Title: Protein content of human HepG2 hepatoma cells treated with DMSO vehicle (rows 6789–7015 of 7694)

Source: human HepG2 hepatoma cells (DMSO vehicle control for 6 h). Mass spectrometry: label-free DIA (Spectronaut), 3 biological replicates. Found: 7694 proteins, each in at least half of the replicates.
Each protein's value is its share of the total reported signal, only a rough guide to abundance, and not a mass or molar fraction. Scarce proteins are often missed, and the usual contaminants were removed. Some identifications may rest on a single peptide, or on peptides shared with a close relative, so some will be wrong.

rank	gene	name	abundance (ppm)
6789	HIGD2A	HIG1 domain family member 2A, mitochondrial	2.8
6790	BMPR1A	Bone morphogenetic protein receptor type-1A	2.8
6791	CADM4	Cell adhesion molecule 4	2.8
6792	E2F4	Transcription factor E2F4	2.8
6793	FBXO44	F-box only protein 44	2.8
6794	NCBP2AS2	Protein NCBP2AS2	2.8
6795	CLIC6/CLIC5	Chloride intracellular channel protein 6	2.8
6796	NPRL3	GATOR1 complex protein NPRL3	2.8
6797	CD99	CD99 antigen	2.8
6798	FAM193A	Protein FAM193A	2.8
6799	PEX10	Peroxisome biogenesis factor 10	2.8
6800	SLC26A1	Sulfate anion transporter 1	2.8
6801	OTX1	Homeobox protein OTX1	2.8
6802	SREBF1	Sterol regulatory element-binding protein 1	2.8
6803	UBAP1	Ubiquitin-associated protein 1	2.8
6804	CNOT8	CCR4-NOT transcription complex subunit 8	2.8
6805	CARD19	Caspase recruitment domain-containing protein 19	2.8
6806	ADAMTS4	A disintegrin and metalloproteinase with thrombospondin motifs 4	2.8
6807	ICE2	Little elongation complex subunit 2	2.8
6808	JMJD1C	Probable JmjC domain-containing histone demethylation protein 2C	2.8
6809	CHPF2	Chondroitin sulfate glucuronyltransferase	2.8
6810	MAN2A2	Alpha-mannosidase 2x	2.8
6811	CYP3A7	Cytochrome P450 3A7	2.8
6812	DBX1	Homeobox protein DBX1	2.8
6813	MARF1	Meiosis regulator and mRNA stability factor 1	2.8
6814	SENP6	Sentrin-specific protease 6	2.8
6815	ATR	Serine/threonine-protein kinase ATR	2.8
6816	ANKRD16	Ankyrin repeat domain-containing protein 16	2.8
6817	KANSL2	KAT8 regulatory NSL complex subunit 2	2.8
6818	KANSL1	KAT8 regulatory NSL complex subunit 1	2.8
6819	CNOT6	CCR4-NOT transcription complex subunit 6	2.8
6820	BRPF1	Peregrin	2.8
6821	DPY19L3	Protein C-mannosyl-transferase DPY19L3	2.8
6822	CMC4	Cx9C motif-containing protein 4	2.8
6823	SP5	Transcription factor Sp5	2.8
6824	RWDD1	RWD domain-containing protein 1	2.8
6825	ZNF689	Zinc finger protein 689	2.8
6826	PRXL2B	Prostamide/prostaglandin F synthase	2.8
6827	ZNF646	Zinc finger protein 646	2.8
6828	MED30	Mediator of RNA polymerase II transcription subunit 30	2.8
6829	DNAJC14	DnaJ homolog subfamily C member 14	2.8
6830	ITPR1	Inositol 1,4,5-trisphosphate-gated calcium channel ITPR1	2.8
6831	PCNT	Pericentrin	2.8
6832	SNX14	Sorting nexin-14	2.8
6833	SCYL3	Protein-associating with the carboxyl-terminal domain of ezrin	2.7
6834	TFR2	Transferrin receptor protein 2	2.7
6835	BAD	Bcl2-associated agonist of cell death	2.7
6836	TEAD4	Transcriptional enhancer factor TEF-3	2.7
6837	YJU2B	Probable splicing factor YJU2B	2.7
6838	MYPOP	Myb-related transcription factor, partner of profilin	2.7
6839	CP	Ceruloplasmin	2.7
6840	TAPT1	Transmembrane anterior posterior transformation protein 1 homolog	2.7
6841	CYB5R4	Cytochrome b5 reductase 4	2.7
6842	ANAPC11	Anaphase-promoting complex subunit 11	2.7
6843	ZNF770	Zinc finger protein 770	2.7
6844	FGGY	FGGY carbohydrate kinase domain-containing protein	2.7
6845	WDR19	WD repeat-containing protein 19	2.7
6846	SAYSD1	SAYSvFN domain-containing protein 1	2.7
6847	SETD6	N-lysine methyltransferase SETD6	2.7
6848	ING3	Inhibitor of growth protein 3	2.7
6849	TRAPPC10	Trafficking protein particle complex subunit 10	2.7
6850	MCRIP2	MAPK regulated corepressor interacting protein 2	2.7
6851	SLC25A25	Mitochondrial adenyl nucleotide antiporter SLC25A25	2.7
6852	TIMM10B	Mitochondrial import inner membrane translocase subunit Tim10 B	2.7
6853	SURF2	Surfeit locus protein 2	2.7
6854	EML1	Echinoderm microtubule-associated protein-like 1	2.7
6855	RAB42	Ras-related protein Rab-42	2.7
6856	RHOBTB1	Rho-related BTB domain-containing protein 1	2.7
6857	ABHD5	1-acylglycerol-3-phosphate O-acyltransferase ABHD5	2.7
6858	ZBTB7A	Zinc finger and BTB domain-containing protein 7A	2.7
6859	CENPN	Centromere protein N	2.7
6860	SENP7	Sentrin-specific protease 7	2.7
6861	XPR1	Solute carrier family 53 member 1	2.7
6862	RAD54B	DNA repair and recombination protein RAD54B	2.7
6863	ERP27	Endoplasmic reticulum resident protein 27	2.7
6864	GORAB	RAB6-interacting golgin	2.7
6865	TINF2	TERF1-interacting nuclear factor 2	2.6
6866	CSNK1G1	Casein kinase I isoform gamma-1	2.6
6867	ESCO1	N-acetyltransferase ESCO1	2.6
6868	PCGF2	Polycomb group RING finger protein 2	2.6
6869	RAC3	Ras-related C3 botulinum toxin substrate 3	2.6
6870	VWCE	von Willebrand factor C and EGF domain-containing protein	2.6
6871	CETN3	Centrin-3	2.6
6872	COL4A1	Collagen alpha-1(IV) chain	2.6
6873	MPV17L2	Mpv17-like protein 2	2.6
6874	PPP1R18	Phostensin	2.6
6875	TYK2	Non-receptor tyrosine-protein kinase TYK2	2.6
6876	RAB11FIP3	Rab11 family-interacting protein 3	2.6
6877	SMPD1	Sphingomyelin phosphodiesterase	2.6
6878	RABEP1	Rab GTPase-binding effector protein 1	2.6
6879	PDSS1	All trans-polyprenyl-diphosphate synthase PDSS1	2.6
6880	FANCG	Fanconi anemia group G protein	2.6
6881	RRAGA	Ras-related GTP-binding protein A	2.6
6882	CEBPZOS	Protein CEBPZOS	2.6
6883	SAPCD2	Suppressor APC domain-containing protein 2	2.6
6884	NEK1	Serine/threonine-protein kinase Nek1	2.6
6885	GLS2	Glutaminase liver isoform, mitochondrial	2.6
6886	TBC1D2B	TBC1 domain family member 2B	2.6
6887	COP1	E3 ubiquitin-protein ligase COP1	2.6
6888	PIH1D2	PIH1 domain-containing protein 2	2.6
6889	RIPOR1	Rho family-interacting cell polarization regulator 1	2.6
6890	CKAP2L	Cytoskeleton-associated protein 2-like	2.6
6891	ZNF574	Zinc finger protein 574	2.6
6892	NUDT7	Peroxisomal coenzyme A diphosphatase NUDT7	2.6
6893	AP4B1	AP-4 complex subunit beta-1	2.6
6894	BRAF	Serine/threonine-protein kinase B-raf	2.6
6895	BANP	Protein BANP	2.6
6896	AMMECR1L	AMMECR1-like protein	2.6
6897	PHF1	PHD finger protein 1	2.5
6898	DLG3	Disks large homolog 3	2.5
6899	RNF168	E3 ubiquitin-protein ligase RNF168	2.5
6900	GYG2	Glycogenin-2	2.5
6901	VPS13D	Intermembrane lipid transfer protein VPS13D	2.5
6902	SLC27A5	Long-chain fatty acid transport protein 5	2.5
6903	PPP4R4	Serine/threonine-protein phosphatase 4 regulatory subunit 4	2.5
6904	XRCC3	DNA repair protein XRCC3	2.5
6905	ATP8B2	Phospholipid-transporting ATPase ID	2.5
6906	KAT6A	Histone acetyltransferase KAT6A	2.5
6907	GIGYF1	GRB10-interacting GYF protein 1	2.5
6908	FASTKD1	FAST kinase domain-containing protein 1, mitochondrial	2.5
6909	ABTB2	Ankyrin repeat and BTB/POZ domain-containing protein 2	2.5
6910	DNAH5	Dynein axonemal heavy chain 5	2.5
6911	EEF1AKMT2	EEF1A lysine methyltransferase 2	2.5
6912	ARMCX5	Armadillo repeat-containing X-linked protein 5	2.5
6913	CDC25C	M-phase inducer phosphatase 3	2.5
6914	ZNF268	Zinc finger protein 268	2.5
6915	PIMREG	Protein PIMREG	2.5
6916	FASTKD3	FAST kinase domain-containing protein 3, mitochondrial	2.5
6917	IMPACT	Protein IMPACT	2.5
6918	GID8	Glucose-induced degradation protein 8 homolog	2.5
6919	SENP5	Sentrin-specific protease 5	2.5
6920	TMEM242	Transmembrane protein 242	2.5
6921	HMGCS2	Hydroxymethylglutaryl-CoA synthase, mitochondrial	2.5
6922	FASTK	Fas-activated serine/threonine kinase	2.5
6923	CCDC186	Coiled-coil domain-containing protein 186	2.5
6924	ZSCAN20	Zinc finger and SCAN domain-containing protein 20	2.5
6925	DOLK	Dolichol kinase	2.5
6926	TRPT1	tRNA 2'-phosphotransferase 1	2.5
6927	DVL3	Segment polarity protein dishevelled homolog DVL-3	2.5
6928	TXNDC15	Thioredoxin domain-containing protein 15	2.4
6929	RPAIN	RPA-interacting protein	2.4
6930	SSX2IP	Afadin- and alpha-actinin-binding protein	2.4
6931	FBXO5	F-box only protein 5	2.4
6932	MTMR4	Phosphatidylinositol-3,5-bisphosphate 3-phosphatase MTMR4	2.4
6933	CEP250	Centrosome-associated protein CEP250	2.4
6934	NR2F1	COUP transcription factor 1	2.4
6935	PLD2	Phospholipase D2	2.4
6936	TAX1BP1	Tax1-binding protein 1	2.4
6937	CDC26	Anaphase-promoting complex subunit CDC26	2.4
6938	C3orf38	Uncharacterized protein C3orf38	2.4
6939	ZNFX1	NFX1-type zinc finger-containing protein 1	2.4
6940	ZDHHC18	Palmitoyltransferase ZDHHC18	2.4
6941	PABIR2	PABIR family member 2	2.4
6942	AXIN2	Axin-2	2.4
6943	MTIF3	Translation initiation factor IF-3, mitochondrial	2.4
6944	SECISBP2	Selenocysteine insertion sequence-binding protein 2	2.4
6945	STARD13	StAR-related lipid transfer protein 13	2.4
6946	ATP11C	Phospholipid-transporting ATPase IG	2.4
6947	HDAC8	Histone deacetylase 8	2.4
6948	CHSY1	Chondroitin sulfate synthase 1	2.4
6949	ITM2B	Integral membrane protein 2B	2.4
6950	SDHAF2	Succinate dehydrogenase assembly factor 2, mitochondrial	2.4
6951	UBXN2A	UBX domain-containing protein 2A	2.4
6952	SHROOM2	Protein Shroom2	2.4
6953	LMBRD2	G-protein coupled receptor-associated protein LMBRD2	2.4
6954	SPIRE1	Protein spire homolog 1	2.4
6955	PHETA1	Sesquipedalian-1	2.4
6956	LPCAT4	Lysophospholipid acyltransferase LPCAT4	2.4
6957	TERF1	Telomeric repeat-binding factor 1	2.4
6958	FBRS	Probable fibrosin-1	2.4
6959	VPS13B	Intermembrane lipid transfer protein VPS13B	2.4
6960	CPLX2	Complexin-2	2.4
6961	CCND1	G1/S-specific cyclin-D1	2.4
6962	PAN3	PAN2-PAN3 deadenylation complex subunit PAN3	2.4
6963	DGKZ	Diacylglycerol kinase zeta	2.4
6964	PPP3R1	Calcineurin subunit B type 1	2.4
6965	MYO19	Unconventional myosin-XIX	2.4
6966	GPAM	Glycerol-3-phosphate acyltransferase 1, mitochondrial	2.4
6967	MEX3C	RNA-binding E3 ubiquitin-protein ligase MEX3C	2.4
6968	PIK3R3	Phosphatidylinositol 3-kinase regulatory subunit gamma	2.4
6969	CDK11A	Cyclin-dependent kinase 11A	2.4
6970	NAB1	NGFI-A-binding protein 1	2.4
6971	TMEM129	E3 ubiquitin-protein ligase TM129	2.4
6972	DNMT3B	DNA (cytosine-5)-methyltransferase 3B	2.4
6973	MAST2	Microtubule-associated serine/threonine-protein kinase 2	2.4
6974	MRNIP	MRN complex-interacting protein	2.4
6975	INPP4A	Inositol polyphosphate-4-phosphatase type I A	2.4
6976	RFNG	Beta-1,3-N-acetylglucosaminyltransferase radical fringe	2.4
6977	MTRES1	Mitochondrial transcription rescue factor 1	2.3
6978	MMS22L	Protein MMS22-like	2.3
6979	DNMBP	Dynamin-binding protein	2.3
6980	JMY	Junction-mediating and -regulatory protein	2.3
6981	SH3BP5L	SH3 domain-binding protein 5-like	2.3
6982	PHF20L1	PHD finger protein 20-like protein 1	2.3
6983	SIPA1	Signal-induced proliferation-associated protein 1	2.3
6984	LPIN1	Phosphatidate phosphatase LPIN1	2.3
6985	TOR4A	Torsin-4A	2.3
6986	LGR4	Leucine-rich repeat-containing G-protein coupled receptor 4	2.3
6987	PPP1R16A	Protein phosphatase 1 regulatory subunit 16A	2.3
6988	TFPT	TCF3 fusion partner	2.3
6989	ISG20	Interferon-stimulated gene 20 kDa protein	2.3
6990	PANX1	Pannexin-1	2.3
6991	TTC21B	Tetratricopeptide repeat protein 21B	2.3
6992	NFKBIE	NF-kappa-B inhibitor epsilon	2.3
6993	SERAC1	Protein SERAC1	2.3
6994	DTWD1	tRNA-uridine aminocarboxypropyltransferase 1	2.3
6995	C2orf76	UPF0538 protein C2orf76	2.3
6996	TRIM14	Tripartite motif-containing protein 14	2.3
6997	NCOA7	Nuclear receptor coactivator 7	2.3
6998	STC2	Stanniocalcin-2	2.3
6999	GARRE1	Granule associated Rac and RHOG effector protein 1	2.3
7000	LZTS3	Leucine zipper putative tumor suppressor 3	2.3
7001	IGDCC3	Immunoglobulin superfamily DCC subclass member 3	2.3
7002	RNF123	E3 ubiquitin-protein ligase RNF123	2.3
7003	ARHGAP19	Rho GTPase-activating protein 19	2.3
7004	ZMYM1	Zinc finger MYM-type protein 1	2.3
7005	CLSPN	Claspin	2.3
7006	LZTS2	Leucine zipper putative tumor suppressor 2	2.3
7007	OGFOD2	2-oxoglutarate and iron-dependent oxygenase domain-containing protein 2	2.3
7008	BTN3A3/BTN3A1/BTN3A2	Butyrophilin subfamily 3 member A3	2.3
7009	SLC2A10	Solute carrier family 2, facilitated glucose transporter member 10	2.3
7010	KCTD15	BTB/POZ domain-containing protein KCTD15	2.3
7011	TRAPPC9	Trafficking protein particle complex subunit 9	2.3
7012	ASXL1	Polycomb group protein ASXL1	2.3
7013	TGFB1	Transforming growth factor beta-1 proprotein	2.3
7014	SLC9A1	Sodium/hydrogen exchanger 1	2.3
7015	LRMDA	Leucine-rich melanocyte differentiation-associated protein	2.3